# RagA-deficient mouse macrophages after engulfing heat-killed E. coli for 18 h versus unstimulated (negative-ion LC-MS)

Bone marrow-derived macrophages lacking RagA, a Rag GTPase required for amino-acid-driven mTORC1 activation, were generated by deleting RagA in culture with tamoxifen-inducible Cre. They were fed heat-killed E. coli labelled uniformly with 13C and harvested 18 h later, alongside unstimulated macrophages from the same mice.

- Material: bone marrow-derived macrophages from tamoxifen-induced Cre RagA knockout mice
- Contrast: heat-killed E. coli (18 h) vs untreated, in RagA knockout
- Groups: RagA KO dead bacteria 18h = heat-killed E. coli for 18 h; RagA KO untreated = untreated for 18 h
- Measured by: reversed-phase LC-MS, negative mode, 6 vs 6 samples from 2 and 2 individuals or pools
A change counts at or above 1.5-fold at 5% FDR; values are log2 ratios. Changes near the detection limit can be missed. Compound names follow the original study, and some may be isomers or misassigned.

Of 77 compounds compared, 1 was higher and 1 lower in “RagA KO dead bacteria 18h” than in “RagA KO untreated”.

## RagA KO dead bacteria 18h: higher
metabolite	log2_ratio	replicates_agreeing
Glycerophosphoethanolamine	+2.0	6/6

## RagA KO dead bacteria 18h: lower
compound	log2_ratio	replicates_agreeing
ADP-ribose	-1.6	6/6

Glycerophosphoethanolamine, a breakdown product of phosphatidylethanolamine, rises about fourfold, and ADP-ribose falls about threefold. As the bacteria are 13C-labelled, a decrease in the unlabelled form of a metabolite can partly reflect incorporation of bacterial carbon. Each group's six replicates come from two mice.